## Os05g0190500 protein (Os05g0190500), Oryza sativa [Q60DT7]

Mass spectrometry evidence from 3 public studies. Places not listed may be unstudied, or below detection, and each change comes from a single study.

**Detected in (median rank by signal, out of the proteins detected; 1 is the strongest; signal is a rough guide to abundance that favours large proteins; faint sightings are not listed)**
- shoot  no. 170 of 4300 (1 study)
- shoot (Oryza sativa with Rhizoctonia solani)  no. 220 of 4300 (1 study)
- seedling  no. 2100 of 4200 (1 study)
- leaf  no. 5100 of 7500 (1 study)